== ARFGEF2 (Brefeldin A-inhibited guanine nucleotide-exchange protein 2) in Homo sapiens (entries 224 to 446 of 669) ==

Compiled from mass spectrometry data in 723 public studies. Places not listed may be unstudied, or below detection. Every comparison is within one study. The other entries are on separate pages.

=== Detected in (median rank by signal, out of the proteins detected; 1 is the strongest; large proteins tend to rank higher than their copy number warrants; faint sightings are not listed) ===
* colon mucosa [#2100 of 4600 (2 studies, 1500 to 2700)]
* RPMI-8226 cells [#2400 of 6200 (2 studies, 1900 to 2900)]
* tumor [#2500 of 6200 (1 study)]
* HFFF-TERT fibroblasts (Homo sapiens with human cytomegalovirus) [#2400 of 5800 (1 study)]
* ovarian carcinoma [#2100 of 4400 (1 study)]
* PC-3 cells [#2600 of 6600 (8 studies, middle half 2000 to 3000)]
* foreskin fibroblasts [#2700 of 7200 (1 study)]
* Purkinje cells [#1800 of 3400 (1 study)]
* gingival fibroblasts (Homo sapiens with Human alphaherpesvirus 1) [#2300 of 5200 (1 study)]
* mature monocyte-derived dendritic cells (Homo sapiens with human herpesvirus 1) [#2000 of 3800 (1 study)]
* HFFF-TERT fibroblasts (Homo sapiens with Human betaherpesvirus 5) [#2700 of 7000 (2 studies, 2100 to 3200)]
* platelets [#1900 of 3500 (3 studies, 1700 to 2100)]
* colon goblet cells [#2600 of 6800 (1 study)]
* liver sinusoidal endothelial cells [#2700 of 6800 (1 study)]
* hepatocytes [#2100 of 4100 (5 studies, 1900 to 2500)]
* jejunal enterocytes [#2600 of 6200 (1 study)]
* mesenchymal stem cells [#2700 of 6900 (2 studies, 2000 to 3400)]
* renal proximal tubular epithelial cells (Homo sapiens with BK polyomavirus) [#2800 of 7500 (1 study)]
* endothelial cells [#2100 of 4300 (1 study)]
* UPMD2 cells [#1800 of 3200 (1 study)]
* RKO cells [#2800 of 7100 (4 studies, 1700 to 3100)]
* HUVEC [#2800 of 7500 (4 studies, 2000 to 4300)]
* breast tumor [#2000 of 3700 (4 studies, 1800 to 3200)]
* renal proximal tubular epithelial cells [#2800 of 7500 (1 study)]
* HPNE cells [#2300 of 4900 (1 study)]
* cancer cell lines [#2700 of 6900 (2 studies, 1900 to 3600)]
* HT-1080 cells [#3000 of 8200 (3 studies, 3000 to 3200)]
* liver [#2300 of 4900 (15 studies, middle half 1800 to 2800)]
* MIA PaCa-2 cells [#2600 of 6100 (7 studies, 1300 to 3700)]
* A431/CCKBR cells [#2000 of 3500 (1 study)]
* gastric cancer cell lines [#2900 of 7500 (1 study)]
* KM12 cells [#2700 of 6700 (1 study)]
* lentoid bodies [#3100 of 8700 (1 study)]
* HT-29 cells [#3100 of 8300 (4 studies, 1200 to 4400)]
* head and neck squamous cell carcinoma tumor [#3200 of 9200 (1 study)]
* monocyte-derived mature dendritic cells [#2100 of 3900 (1 study)]
* lung tumor [#2200 of 4100 (4 studies, 1200 to 3900)]
* NCI-H1650 cells [#1900 of 3300 (1 study)]
* DU145 cells [#2700 of 6200 (2 studies, 2600 to 2700)]
* OCI-AML2 cells [#2400 of 5200 (2 studies, 2000 to 2900)]
* A375 cells [#2600 of 6100 (11 studies, middle half 2100 to 3100)]
* prostate tumor orthograft (Homo sapiens with Mus musculus) [#1800 of 3000 (1 study)]
* C3A cells [#2000 of 3400 (1 study)]
* H4 cells [#2400 of 5100 (1 study)]
* SW480 cells [#3100 of 8200 (4 studies, 1900 to 4300)]
* blood [#2000 of 3400 (1 study)]
* colorectal tumor [#2400 of 5100 (4 studies, 1600 to 4200)]
* bone marrow stromal stem cells [#2100 of 3700 (1 study)]
* THP-1 macrophages [#2500 of 5200 (6 studies, 470 to 3900)]
* Huh1 cells [#2600 of 5900 (2 studies, 1000 to 4300)]
* subcutaneous adipose tissue [#2200 of 3900 (1 study)]
* pancreatic stroma [#2500 of 5300 (1 study)]
* urothelial cells (Homo sapiens with BK polyomavirus) [#3000 of 7500 (1 study)]
* monocyte-derived mature dendritic cells (Homo sapiens with Human alphaherpesvirus 1) [#2200 of 3900 (1 study)]
* SK-HEP-1 cells [#2100 of 3600 (1 study)]
* 143B cells [#2400 of 4500 (1 study)]
* 22Rv1 cells [#2700 of 6000 (5 studies, 2100 to 3800)]
* brain [#2500 of 4900 (4 studies, 420 to 3100)]
* colorectal adenoma [#2600 of 5200 (2 studies, 1700 to 3400)]
* TIG-3 cells [#2900 of 6700 (1 study)]
* right atrium [#2600 of 5200 (2 studies, 1800 to 3400)]
* PNT1A cells [#2600 of 5300 (1 study)]
* cholangiocytes [#3100 of 7500 (1 study)]
* OCI-AML3 cells [#2600 of 5200 (2 studies, 2200 to 3000)]
* urothelial cells [#3100 of 7500 (1 study)]
* SK-MEL-2 cells [#2900 of 6600 (1 study)]
* iPSC-derived macrophages [#3100 of 7200 (2 studies, 2900 to 3200)]
* umbilical vein endothelial cells [#2800 of 5900 (3 studies, 560 to 4000)]
* dorsolateral prefrontal cortex [#1900 of 2800 (1 study)]
* stem cell-derived islets [#2500 of 4700 (1 study)]
* SK-MEL-147 cells [#3200 of 8000 (1 study)]
* SCC13 cells [#2400 of 4400 (1 study)]
* SCaBER cells [#2700 of 5400 (1 study)]
* intestinal organoid monolayers (Homo sapiens with microbial community) [#2900 of 6300 (1 study)]
* colon organoids [#2700 of 5400 (2 studies, 1200 to 4100)]
* HEL cells [#2700 of 5500 (1 study)]
* synovial membrane [#3000 of 7000 (1 study)]
* K562 cells [#3100 of 7000 (11 studies, middle half 2700 to 3700)]
* NCI-H1975 cells [#3300 of 7900 (1 study)]
* HK-2 cells (Homo sapiens with Severe acute respiratory syndrome coronavirus 2) [#2400 of 4300 (1 study)]
* OVCAR-3 cells [#3400 of 8700 (2 studies, 3000 to 3900)]
* hepatocyte spheroids [#2200 of 3700 (1 study)]
* cerebellum [#2100 of 3300 (1 study)]
* HCT-15 cells [#2700 of 5400 (1 study)]
* NCI-H838 cells [#2100 of 3100 (1 study)]
* parietal cortex [#2300 of 3700 (1 study)]
* DLD-1 cells [#3300 of 7800 (4 studies, 1800 to 4500)]
* KCNR cells [#3500 of 8700 (1 study)]
* HL-60 cells [#2800 of 5500 (4 studies, 2500 to 3500)]
* monocyte-derived mature dendritic cells (Homo sapiens with Human alphaherpesvirus 2) [#2300 of 3900 (1 study)]
* mature monocyte-derived dendritic cells (Homo sapiens with human herpesvirus 2) [#2300 of 3800 (1 study)]
* temporal lobe [#2300 of 3800 (1 study)]
* KMS-34 cells [#2600 of 4700 (1 study)]
* Mono-Mac-6 cells [#2900 of 6000 (1 study)]
* SD-1 cells [#2900 of 5700 (1 study)]
* OMM2.5 cells [#2200 of 3400 (1 study)]
* MOLT-4 cells [#3000 of 6100 (1 study)]
* Panc-1 cells [#3100 of 6600 (5 studies, 1300 to 3900)]
* cancer-associated fibroblasts [#3100 of 6700 (2 studies, 2400 to 3900)]
* cardiac microtissue [#2200 of 3300 (1 study)]
* A431 cells [#3400 of 8000 (2 studies, 3400 to 3500)]
* skin-derived mast cells [#2400 of 4100 (1 study)]
* Flp-In T-REx 293 cells [#3500 of 8300 (1 study)]
* HEK293 Flp-In cells [#3500 of 8400 (1 study)]
* frontal cortex [#2300 of 3700 (3 studies, 1200 to 3500)]
* breast [#3100 of 6600 (2 studies, 2100 to 4100)]
* jejunal mucosa [#3100 of 6400 (1 study)]
* A549-ACE2 cells (Homo sapiens with Severe acute respiratory syndrome coronavirus 2) [#3000 of 6000 (2 studies, 2200 to 3800)]
* HCT116 cells [#3100 of 6500 (16 studies, middle half 2500 to 3700)]
* AC16 cells (Homo sapiens with Severe acute respiratory syndrome coronavirus 2) [#2600 of 4400 (1 study)]
* NCI-H660 cells [#3800 of 9500 (1 study)]
* glioblastoma stem cells [#2300 of 3400 (1 study)]
* blood neutrophils [#2600 of 4400 (4 studies, 2200 to 2800)]
* embryonic stem cells [#3800 of 9300 (2 studies, 3200 to 4400)]
* skin [#2900 of 5300 (2 studies, 2700 to 3000)]
* THP-1 cells [#3100 of 6100 (5 studies, 2500 to 4100)]
* mammary epithelial and breast cancer cell lines [#2600 of 4300 (1 study)]
* fibroblasts (Homo sapiens with Human betaherpesvirus 5) [#3300 of 6900 (1 study)]
* MFM223 and MDA-MB-231 cells [#3300 of 6900 (1 study)]
* PL-21 cells [#3000 of 5700 (1 study)]
* peripheral blood mononuclear cells [#3100 of 6100 (4 studies, 2100 to 4300)]
* naive pluripotent stem cells [#2600 of 4300 (1 study)]
* NB4 cells [#2800 of 4900 (2 studies, 2200 to 3400)]
* SK-MEL-239 cells [#2700 of 4700 (1 study)]
* N/TERT keratinocytes [#2700 of 4700 (1 study)]
* MM6 cells [#3100 of 5900 (1 study)]
* SKM-1 cells [#3100 of 6000 (1 study)]
* RERF-LC-KJ cells [#2300 of 3300 (1 study)]
* A549-ACE2 cells [#3100 of 6000 (2 studies, 2400 to 3800)]
* lymphoma cell lines [#3800 of 9100 (1 study)]
* MAST109 cells [#3700 of 8700 (1 study)]
* BE(2)-C cells [#3000 of 5400 (2 studies, 2400 to 3500)]
* CHME3 cells [#2500 of 3800 (1 study)]
* iPSC-derived astrocytes (Homo sapiens with JC polyomavirus) [#3500 of 7600 (1 study)]
* LNCaP cells [#3200 of 6400 (4 studies, 2500 to 3900)]
* hepatic stellate cells [#3300 of 6400 (1 study)]
* HCC1937 cells [#2600 of 4100 (1 study)]
* mammary xenograft tumor (Homo sapiens with Mus musculus) [#3700 of 8100 (1 study)]
* HEK293T cells [#3400 of 7000 (18 studies, middle half 2200 to 4000)]
* PLB-985 cells [#3100 of 5900 (1 study)]
* OCI-AML5 cells [#3100 of 5900 (1 study)]
* Ramos cells [#2800 of 4500 (5 studies, 1500 to 3000)]
* left ventricle [#3200 of 6200 (3 studies, 3100 to 3800)]
* ME-1 cells [#3100 of 5800 (1 study)]
* thyroid gland [#2600 of 4100 (2 studies, 2600 to 2700)]
* MV4-11 cells [#3200 of 6000 (3 studies, 2400 to 3800)]
* MOLM-13 cells [#3200 of 5800 (3 studies, 2500 to 3200)]
* coronary artery smooth muscle cells [#2600 of 3800 (1 study)]
* craniopharyngioma [#2500 of 3600 (1 study)]
* cardiac organoids [#3400 of 6600 (1 study)]
* Mast97 cells [#3900 of 8700 (1 study)]
* SH-SY5Y cells [#3800 of 8400 (9 studies, middle half 3800 to 4300)]
* A2780 cells [#3600 of 7600 (2 studies, 3500 to 3800)]
* A549 cells (Homo sapiens with Human adenovirus C serotype 5) [#3100 of 5600 (1 study)]
* dermal lymphatic endothelial cells [#2900 of 4600 (1 study)]
* HFF-1 cells (Homo sapiens with Human betaherpesvirus 5) [#3000 of 5100 (1 study)]
* SET-2 cells [#3200 of 5900 (1 study)]
* colon cancer cells [#3300 of 6100 (1 study)]
* kidney [#3100 of 5400 (2 studies, 2300 to 3900)]
* HFF-1 cells [#3600 of 7200 (2 studies, 3400 to 3800)]
* memory T cells [#3100 of 5500 (1 study)]
* skin fibroblasts [#3600 of 7300 (2 studies, 3100 to 4200)]
* RPTEC/TERT1 cells [#2700 of 4000 (1 study)]
* kidney tubules [#3000 of 5000 (1 study)]
* iPSC-derived neurons [#3700 of 7500 (4 studies, 3600 to 3900)]
* thoracic aorta [#3500 of 6800 (1 study)]
* naive T cells [#3100 of 5400 (1 study)]
* iPSC-derived myoblasts [#3200 of 5700 (1 study)]
* KYSE-270 cells [#3900 of 8300 (1 study)]
* urinary bladder [#2900 of 4600 (1 study)]
* H1299 cells [#3700 of 7500 (2 studies, 3500 to 4000)]
* RS4;11 cells [#3300 of 5800 (1 study)]
* KG-1 cells [#3400 of 6000 (1 study)]
* nasal mucosa [#2700 of 4000 (1 study)]
* granulosa cells [#3100 of 5200 (2 studies, 2900 to 3400)]
* MCF10A cells [#3700 of 7200 (5 studies, 930 to 4600)]
* HEK293 cells [#3700 of 7100 (24 studies, middle half 3200 to 4700)]
* pericytes [#3500 of 6500 (1 study)]
* bronchial epithelial cells [#3000 of 4600 (2 studies, 2200 to 3800)]
* low-grade serous ovarian carcinoma cell lines [#3200 of 5500 (1 study)]
* left atrium [#3200 of 5300 (1 study)]
* induced hepatocytes [#3400 of 5900 (1 study)]
* iPSC-derived midbrain progenitor cells [#3600 of 6700 (1 study)]
* BJ-5ta cells [#3600 of 6400 (1 study)]
* induced pluripotent stem cells [#3900 of 7900 (9 studies, middle half 3000 to 4200)]
* UT-7 cells [#3400 of 5900 (1 study)]
* soleus muscle [#3400 of 5800 (1 study)]
* dermal fibroblasts [#3400 of 5900 (5 studies, 2400 to 4800)]
* Jurkat cells [#3800 of 7100 (10 studies, middle half 3300 to 4100)]
* LS174T cells [#3500 of 6000 (1 study)]
* CD34+ hematopoietic stem/progenitor cells [#3800 of 7000 (1 study)]
* NCI-H292 cells [#3500 of 6000 (1 study)]
* UM-UC-3 cells [#3200 of 5200 (1 study)]
* peripheral blood AML blasts [#3400 of 5500 (1 study)]
* pericytes (Homo sapiens with Severe acute respiratory syndrome coronavirus 2) [#3700 of 6500 (1 study)]
* HEL92.1.7 cells [#3500 of 5800 (1 study)]
* aortic endothelial cells [#4200 of 8600 (1 study)]
* Ishikawa cells [#3800 of 6800 (1 study)]
* ML-2 cells [#3500 of 5800 (1 study)]
* U1 cells (Homo sapiens with Human immunodeficiency virus 1) [#3700 of 6400 (1 study)]
* brain endothelial cells [#4200 of 8500 (1 study)]
* RCC4 cells [#3700 of 6300 (1 study)]
* EOL-1 cells [#3500 of 5900 (1 study)]
* VL-17A cells [#3600 of 6100 (1 study)]
* endothelial colony forming cells [#4200 of 8300 (1 study)]
* bone marrow mesenchymal stromal cells [#3500 of 5800 (1 study)]
* transplanted colon organoids [#3200 of 4700 (1 study)]
* KG-1a cells [#3600 of 6000 (1 study)]
* U-937 cells [#3600 of 6100 (4 studies, 2100 to 4700)]
* kidney endothelial cells [#4300 of 8500 (1 study)]
* HEK293T cells (Homo sapiens with Severe acute respiratory syndrome coronavirus 2) [#3400 of 5200 (1 study)]
* MD55A3 cells [#4100 of 7700 (1 study)]
* pericytes (Homo sapiens with Human immunodeficiency virus 1 with Severe acute respiratory syndrome coronavirus 2) [#3800 of 6500 (1 study)]
* lung endothelial cells [#4300 of 8500 (1 study)]
* vertebra bone marrow [#3500 of 5400 (1 study)]
* blood outgrowth endothelial cells [#4300 of 8300 (1 study)]
* MEG-01 cells [#4100 of 7300 (2 studies, 3400 to 4700)]
* liver endothelial cells [#4400 of 8400 (1 study)]
* H460 cells [#3800 of 6500 (1 study)]
* cardiac endothelial cells [#4400 of 8400 (1 study)]
* jejunal enteroids [#3900 of 6700 (1 study)]
* pelvis bone marrow [#3500 of 5500 (1 study)]
* U251 cells [#3900 of 6600 (2 studies, 3300 to 4500)]